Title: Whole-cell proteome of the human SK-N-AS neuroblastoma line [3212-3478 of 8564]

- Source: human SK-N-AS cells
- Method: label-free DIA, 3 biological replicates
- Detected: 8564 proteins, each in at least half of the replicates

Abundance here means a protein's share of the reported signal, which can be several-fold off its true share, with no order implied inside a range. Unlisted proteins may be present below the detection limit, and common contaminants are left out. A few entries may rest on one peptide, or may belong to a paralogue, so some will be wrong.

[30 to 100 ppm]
AAGAB (Alpha- and gamma-adaptin-binding protein p34) [Q6PD74]; ABCC1 (Multidrug resistance-associated protein 1) [P33527]; ACOT2 (Acyl-coenzyme A thioesterase 2, mitochondrial) [A0A087X0W7]; ACTB (Actin, cytoplasmic 1) [P60709]; ADAM10 (Disintegrin and metalloproteinase domain-containing protein 10) [O14672]; AK6 (Adenylate kinase isoenzyme 6) [Q9Y3D8]; AKR1B10 (Aldo-keto reductase family 1 member B10) [O60218]; ALG5 (Dolichyl-phosphate beta-glucosyltransferase) [Q9Y673]; ANKFY1 (Rabankyrin-5) [Q9P2R3]; ANXA4 (Annexin A4) [P09525]; APIP (Methylthioribulose-1-phosphate dehydratase) [Q96GX9]; ARID1A (AT-rich interactive domain-containing protein 1A) [O14497]; ASCC3 (Activating signal cointegrator 1 complex subunit 3) [Q8N3C0]; ATP2C1 (Calcium-transporting ATPase type 2C member 1) [P98194]; ATXN2 (Ataxin-2) [A0A2R8Y7E6]; BAG4 (BAG family molecular chaperone regulator 4) [O95429]; BCS1L (Mitochondrial chaperone BCS1) [Q9Y276]; BET1 (BET1 homolog) [O15155]; BIN3 (Bridging integrator 3) [Q9NQY0]; BIRC6 (Dual E2 ubiquitin-conjugating enzyme/E3 ubiquitin-protein ligase BIRC6) [Q9NR09]; CAMK4 (Calcium/calmodulin-dependent protein kinase type IV) [Q16566].
CASKIN2 (Caskin-2) [Q8WXE0]; CASP2 (Caspase-2) [P42575]; CCS (Copper chaperone for superoxide dismutase) [O14618]; CD47 (Leukocyte surface antigen CD47) [Q08722]; CD5 (T-cell surface glycoprotein CD5) [P06127]; CDK2AP1 (Cyclin-dependent kinase 2-associated protein 1) [O14519]; CDK7 (Cyclin-dependent kinase 7) [P50613]; CDKAL1 (Threonylcarbamoyladenosine tRNA methylthiotransferase) [Q5VV42]; CDKN2C (Cyclin-dependent kinase 4 inhibitor C) [P42773]; CEP131 (Centrosomal protein of 131 kDa) [Q9UPN4]; CGGBP1 (CGG triplet repeat-binding protein 1) [Q9UFW8]; CHD8 (Chromodomain-helicase-DNA-binding protein 8) [Q9HCK8]; CHRAC1 (Chromatin accessibility complex protein 1) [Q9NRG0]; CIP2A (Protein CIP2A) [Q8TCG1]; CLGN (Calmegin) [O14967]; CMSS1 (Protein CMSS1) [Q9BQ75]; CMTM3 (CKLF-like MARVEL transmembrane domain-containing protein 3) [Q96MX0]; CNOT9 (CCR4-NOT transcription complex subunit 9) [Q92600]; CNPY3 (Protein canopy homolog 3) [Q9BT09]; CNPY4 (Protein canopy homolog 4) [Q8N129]; COA6 (Cytochrome c oxidase assembly factor 6 homolog) [Q5JTJ3].
COG5 (Conserved oligomeric Golgi complex subunit 5) [Q9UP83]; COMMD3-BMI1 (COMMD3-BMI1 readthrough) [R4GMX3]; COMMD4 (COMM domain-containing protein 4) [Q9H0A8]; CSRP2 (Cysteine and glycine-rich protein 2) [Q16527]; CTCF (Transcriptional repressor CTCF) [P49711]; CUL4B (Cullin 4B, isoform CRA_e) [K4DI93]; CYTH1 (Cytohesin-1) [Q15438]; DBR1 (Lariat debranching enzyme) [Q9UK59]; DCAF13 (DDB1- and CUL4-associated factor 13) [Q9NV06]; DCP1A (mRNA-decapping enzyme 1A) [Q9NPI6]; DDAH1 (N(G),N(G)-dimethylarginine dimethylaminohydrolase 1) [O94760]; DHCR24 (Delta(24)-sterol reductase) [Q15392]; DHTKD1 (2-oxoadipate dehydrogenase complex component E1) [Q96HY7]; DHX57 (Putative ATP-dependent RNA helicase DHX57) [Q6P158]; DMPK (Myotonin-protein kinase) [Q09013]; DNAJB12 (DnaJ homolog subfamily B member 12) [Q9NXW2]; DNASE2 (Deoxyribonuclease-2-alpha) [O00115]; DNM1 (Dynamin-1) [Q05193]; DOCK11 (Dedicator of cytokinesis protein 11) [Q5JSL3]; DPCD (Protein DPCD) [Q9BVM2]; DPH5 (Diphthine methyl ester synthase) [Q9H2P9].
DYNLT1 (Dynein light chain Tctex-type 1) [P63172]; EHMT2 (Histone-lysine N-methyltransferase EHMT2) [Q96KQ7]; EIF2B2 (Translation initiation factor eIF2B subunit beta) [P49770]; ELP3 (Elongator complex protein 3) [Q9H9T3]; EMC10 (ER membrane protein complex subunit 10) [Q5UCC4]; EMC6 (ER membrane protein complex subunit 6) [Q9BV81]; EMC8 (ER membrane protein complex subunit 8) [O43402]; ERAP1 (Endoplasmic reticulum aminopeptidase 1) [Q9NZ08]; EXOSC3 (Exosome complex component RRP40) [Q9NQT5]; FAF1 (FAS-associated factor 1) [Q9UNN5]; FAHD1 (Oxaloacetate tautomerase FAHD1, mitochondrial) [Q6P587]; FAM120C (Constitutive coactivator of PPAR-gamma-like protein 2) [Q9NX05]; FHL2 (Four and a half LIM domains protein 2) [Q14192]; FKBP11 (Peptidyl-prolyl cis-trans isomerase FKBP11) [Q9NYL4]; FKBP15 (FK506-binding protein 15) [Q5T1M5]; FNDC3B (Fibronectin type III domain-containing protein 3B) [Q53EP0]; GABPA (GA-binding protein alpha chain) [Q06546]; GALC (Galactocerebrosidase) [P54803]; GAMT (Guanidinoacetate N-methyltransferase) [Q14353]; GATB (Glutamyl-tRNA(Gln) amidotransferase subunit B, mitochondrial) [O75879]; GBP1 (Guanylate-binding protein 1) [P32455].
GFM2 (Ribosome-releasing factor 2, mitochondrial) [Q969S9]; GGA1 (ADP-ribosylation factor-binding protein GGA1) [Q9UJY5]; GGA3 (ADP-ribosylation factor-binding protein GGA3) [Q9NZ52]; GGPS1 (Geranylgeranyl pyrophosphate synthase) [O95749]; GID8 (Glucose-induced degradation protein 8 homolog) [Q9NWU2]; GINS2 (DNA replication complex GINS protein PSF2) [Q9Y248]; GIPC1 (PDZ domain-containing protein GIPC1) [O14908]; GLB1 (Beta-galactosidase) [P16278]; GMPPA (Mannose-1-phosphate guanylyltransferase regulatory subunit alpha) [Q96IJ6]; GMPR (GMP reductase 1) [P36959]; GOLIM4 (Golgi integral membrane protein 4) [O00461]; GPR107 (Protein GPR107) [Q5VW38]; GRK2 (Beta-adrenergic receptor kinase 1) [P25098]; GSDMD (Gasdermin-D) [P57764]; GSN (Gelsolin) [P06396]; GTF2B (Transcription initiation factor IIB) [Q00403]; GTF2H2C (General transcription factor IIH subunit 2-like protein) [Q6P1K8]; GTPBP10 (GTP-binding protein 10) [A4D1E9]; HAPLN1 (Hyaluronan and proteoglycan link protein 1) [P10915]; HAUS6 (HAUS augmin-like complex subunit 6) [Q7Z4H7]; HAX1 (HCLS1-associated protein X-1) [O00165].
HDDC2 (5'-deoxynucleotidase HDDC2) [Q7Z4H3]; HOMER3 (Homer protein homolog 3) [Q9NSC5]; IAH1 (Isoamyl acetate-hydrolyzing esterase 1 homolog) [Q2TAA2]; IGF2BP2 (Insulin-like growth factor 2 mRNA-binding protein 2) [Q9Y6M1]; INTS13 (Integrator complex subunit 13) [Q9NVM9]; IQGAP3 (Ras GTPase-activating-like protein IQGAP3) [Q86VI3]; ISYNA1 (Inositol-3-phosphate synthase 1) [Q9NPH2]; KDM4A (Lysine-specific demethylase 4A) [O75164]; KIAA2013 (Uncharacterized protein KIAA2013) [Q8IYS2]; KIF1A (Kinesin-like protein KIF1A) [Q12756]; KMT2C (Histone-lysine N-methyltransferase 2C) [Q8NEZ4]; LACTB2 (Endoribonuclease LACTB2) [Q53H82]; LMAN2L (VIP36-like protein) [Q9H0V9]; LNPK (Endoplasmic reticulum junction formation protein lunapark) [Q9C0E8]; LRCH2 (Leucine-rich repeat and calponin homology domain-containing protein 2) [Q5VUJ6]; LUM (Lumican) [P51884]; MAGI1 (Membrane-associated guanylate kinase, WW and PDZ domain-containing protein 1) [Q96QZ7]; MAGT1 (Dolichyl-diphosphooligosaccharide--protein glycosyltransferase subunit MAGT1) [Q9H0U3]; MAIP1 (m-AAA protease-interacting protein 1, mitochondrial) [Q8WWC4]; MAP2K3 (Dual specificity mitogen-activated protein kinase kinase 3) [P46734]; MCMBP (Mini-chromosome maintenance complex-binding protein) [Q9BTE3].
MFN2 (Mitofusin-2) [O95140]; MGAT2 (Alpha-1,6-mannosyl-glycoprotein 2-beta-N-acetylglucosaminyltransferase) [Q10469]; MGMT (Methylated-DNA--protein-cysteine methyltransferase) [P16455]; MINDY3 (Ubiquitin carboxyl-terminal hydrolase MINDY-3) [Q9H8M7]; MORF4L1 (Mortality factor 4-like protein 1) [Q9UBU8]; MRE11 (Double-strand break repair protein MRE11) [P49959]; MRFAP1 (MORF4 family-associated protein 1) [Q9Y605]; MRPL16 (Large ribosomal subunit protein uL16m) [Q9NX20]; MRPL32 (Large ribosomal subunit protein bL32m) [Q9BYC8]; MRPL54 (Large ribosomal subunit protein mL54) [Q6P161]; MSH2 (DNA mismatch repair protein Msh2) [P43246]; MSTO1 (Protein misato homolog 1) [Q9BUK6]; MTMR3 (Phosphatidylinositol-3,5-bisphosphate 3-phosphatase MTMR3) [Q13615]; MTPAP (Poly(A) RNA polymerase, mitochondrial) [Q9NVV4]; MYCBP2 (E3 ubiquitin-protein ligase MYCBP2) [O75592]; MYL6B (Myosin light chain 6B) [P14649]; NAPRT (Nicotinate phosphoribosyltransferase) [Q6XQN6]; NCBP2 (Nuclear cap-binding protein subunit 2) [P52298]; NDUFB3 (NADH dehydrogenase [ubiquinone] 1 beta subcomplex subunit 3) [O43676]; NDUFB6 (NADH dehydrogenase [ubiquinone] 1 beta subcomplex subunit 6) [O95139]; NDUFV3 (NADH dehydrogenase [ubiquinone] flavoprotein 3, mitochondrial) [P56181].
NEK4 (Serine/threonine-protein kinase Nek4) [P51957]; NEMF (Ribosome quality control complex subunit NEMF) [O60524]; NFIC (Nuclear factor 1 C-type) [P08651]; NLE1 (Notchless protein homolog 1) [Q9NVX2]; NME4 (Nucleoside diphosphate kinase, mitochondrial) [O00746]; NOP10 (H/ACA ribonucleoprotein complex subunit 3) [Q9NPE3]; NPY (Pro-neuropeptide Y) [P01303]; NRAS (GTPase NRas) [P01111]; NT5C2 (Cytosolic purine 5'-nucleotidase) [P49902]; NT5DC1 (5'-nucleotidase domain-containing protein 1) [Q5TFE4]; NUDT19 (Acyl-coenzyme A diphosphatase NUDT19) [A8MXV4]; OGFOD3 (2-oxoglutarate and iron-dependent oxygenase domain-containing protein 3) [Q6PK18]; OTUD4 (OTU domain-containing protein 4) [Q01804]; OVCA2 (Esterase OVCA2) [Q8WZ82]; PACS1 (Phosphofurin acidic cluster sorting protein 1) [Q6VY07]; PAPOLA (Poly(A) polymerase alpha) [P51003]; PAXX (Protein PAXX) [Q9BUH6]; PBRM1 (Protein polybromo-1) [Q86U86]; PCCB (Propionyl-CoA carboxylase beta chain, mitochondrial) [P05166]; PDXDC1 (Pyridoxal-dependent decarboxylase domain-containing protein 1) [Q6P996]; PHF21A (PHD finger protein 21A) [Q96BD5].
PHOX2A (Paired mesoderm homeobox protein 2A) [O14813]; PHRF1 (PHD and RING finger domain-containing protein 1) [Q9P1Y6]; PI4K2A (Phosphatidylinositol 4-kinase type 2-alpha) [Q9BTU6]; PIGT (GPI-anchor transamidase component PIGT) [Q969N2]; PIP4K2A (Phosphatidylinositol 5-phosphate 4-kinase type-2 alpha) [P48426]; PITPNM1 (Membrane-associated phosphatidylinositol transfer protein 1) [O00562]; PITRM1 (Presequence protease, mitochondrial) [Q5JRX3]; PKN2 (Serine/threonine-protein kinase N2) [Q16513]; PLRG1 (Pleiotropic regulator 1) [O43660]; POLR2J (DNA-directed RNA polymerase II subunit RPB11-a) [P52435]; POLR2L (DNA-directed RNA polymerases I, II, and III subunit RPABC5) [P62875]; POM121C (Nuclear envelope pore membrane protein POM 121C) [A8CG34]; PPIC (Peptidyl-prolyl cis-trans isomerase C) [P45877]; PPP1R12A (Protein phosphatase 1 regulatory subunit 12A) [O14974]; PPP6C (Serine/threonine-protein phosphatase 6 catalytic subunit) [O00743]; PRIM1 (DNA primase small subunit) [P49642]; PRKAG1 (5'-AMP-activated protein kinase subunit gamma-1) [P54619]; PRMT3 (Protein arginine N-methyltransferase 3) [O60678]; PRORP (Mitochondrial ribonuclease P catalytic subunit) [O15091]; PSMB9 (Proteasome subunit beta type-9) [P28065]; PSMG2 (Proteasome assembly chaperone 2) [Q969U7].
PTPRE (Receptor-type tyrosine-protein phosphatase epsilon) [P23469]; RAB11A (Ras-related protein Rab-11A) [P62491]; RAB11FIP1 (Rab11 family-interacting protein 1) [Q6WKZ4]; RAB4A (Ras-related protein Rab-4A) [P20338]; RABGAP1 (Rab GTPase-activating protein 1) [Q9Y3P9]; RAMAC (RNA guanine-N7 methyltransferase activating subunit) [Q9BTL3]; RASA4 (Ras GTPase-activating protein 4) [O43374]; REPS1 (RalBP1-associated Eps domain-containing protein 1) [Q96D71]; RNF126 (E3 ubiquitin-protein ligase RNF126) [Q9BV68]; RNF2 (E3 ubiquitin-protein ligase RING2) [Q99496]; ROCK1 (Rho-associated protein kinase 1) [Q13464]; ROMO1 (Reactive oxygen species modulator 1) [P60602]; RPUSD1 (RNA pseudouridylate synthase domain-containing protein 1) [Q9UJJ7]; RPUSD2 (Pseudouridylate synthase RPUSD2) [Q8IZ73]; RRAS2 (Ras-related protein R-Ras2) [P62070]; RRP9 (U3 small nucleolar RNA-interacting protein 2) [O43818]; RTCA (RNA 3'-terminal phosphate cyclase) [O00442]; RTF2 (Replication termination factor 2) [Q9BY42]; SETD7 (Histone-lysine N-methyltransferase SETD7) [Q8WTS6]; SFRP1 (Secreted frizzled-related protein 1) [Q8N474]; SFT2D2 (Vesicle transport protein SFT2B) [O95562].
SH3KBP1 (SH3 domain-containing kinase-binding protein 1) [Q96B97]; SIGMAR1 (Sigma non-opioid intracellular receptor 1) [Q99720]; SIPA1 (Signal-induced proliferation-associated protein 1) [Q96FS4]; SIRT1 (NAD-dependent protein deacetylase sirtuin-1) [Q96EB6]; SKIC3 (Superkiller complex protein 3) [Q6PGP7]; SLTM (SAFB-like transcription modulator) [Q9NWH9]; SLU7 (Pre-mRNA-splicing factor SLU7) [O95391]; SLX9 (Ribosome biogenesis protein SLX9 homolog) [Q9NSI2]; SPC25 (Kinetochore protein Spc25) [Q9HBM1]; SPR (Sepiapterin reductase) [P35270]; SPRYD4 (SPRY domain-containing protein 4) [Q8WW59]; STAG1 (Cohesin subunit SA-1) [Q8WVM7]; STAU2 (Double-stranded RNA-binding protein Staufen homolog 2) [Q9NUL3]; STRN (Striatin) [O43815]; STX7 (Syntaxin-7) [O15400]; STXBP3 (Syntaxin-binding protein 3) [O00186]; SUGP1 (SURP and G-patch domain-containing protein 1) [Q8IWZ8]; SUGP2 (SURP and G-patch domain-containing protein 2) [Q8IX01]; SYTL4 (Synaptotagmin-like protein 4) [Q96C24]; TACC3 (Transforming acidic coiled-coil-containing protein 3) [Q9Y6A5]; TBC1D2B (TBC1 domain family member 2B) [Q9UPU7].
THOC5 (THO complex subunit 5) [Q13769]; TMEM209 (Transmembrane protein 209) [Q96SK2]; TMEM70 (Transmembrane protein 70, mitochondrial) [Q9BUB7]; TMT1A (Thiol S-methyltransferase TMT1A) [Q9H8H3]; TMX4 (Thioredoxin-related transmembrane protein 4) [Q9H1E5]; TPD52 (Tumor protein D52) [P55327]; TPMT (Thiopurine S-methyltransferase) [P51580]; TPX2 (Targeting protein for Xklp2) [Q9ULW0]; TRADD (Tumor necrosis factor receptor type 1-associated DEATH domain protein) [Q15628]; TRAPPC1 (Trafficking protein particle complex subunit 1) [Q9Y5R8]; TRIM9 (E3 ubiquitin-protein ligase TRIM9) [Q9C026]; TRMT5 (tRNA (guanine(37)-N(1))-methyltransferase) [Q32P41]; TRRAP (Transformation/transcription domain-associated protein) [Q9Y4A5]; TSEN15 (tRNA-splicing endonuclease subunit Sen15) [Q8WW01]; TSPYL5 (Testis-specific Y-encoded-like protein 5) [Q86VY4]; TTC9C (Tetratricopeptide repeat protein 9C) [Q8N5M4]; TXNDC11 (Thioredoxin domain-containing protein 11) [Q6PKC3]; UAP1L1 (UDP-N-acetylhexosamine pyrophosphorylase-like protein 1) [Q3KQV9]; UBAP1 (Ubiquitin-associated protein 1) [Q9NZ09]; UFSP2 (Ufm1-specific protease 2) [Q9NUQ7]; UHRF2 (E3 ubiquitin-protein ligase UHRF2) [Q96PU4].
UNC13C (Protein unc-13 homolog C) [Q8NB66]; UNC13D (Protein unc-13 homolog D) [Q70J99]; UXT (Protein UXT) [Q9UBK9]; VAMP7 (Vesicle-associated membrane protein 7) [P51809]; VPS52 (Vacuolar protein sorting-associated protein 52 homolog) [Q8N1B4]; WAC (WW domain-containing adapter protein with coiled-coil) [Q9BTA9]; WDR44 (WD repeat-containing protein 44) [Q5JSH3]; WDR73 (Integrator complex assembly factor WDR73) [Q6P4I2]; WDR81 (WD repeat-containing protein 81) [Q562E7]; YIPF6 (Protein YIPF6) [Q96EC8]; ZBTB7A (Zinc finger and BTB domain-containing protein 7A) [O95365]; ZC3HAV1L (Zinc finger CCCH-type antiviral protein 1-like) [Q96H79]; ZMYM2 (Zinc finger MYM-type protein 2) [Q9UBW7]; ZMYND8 (MYND-type zinc finger-containing chromatin reader ZMYND8) [Q9ULU4]; ZNF428 (Zinc finger protein 428) [Q96B54].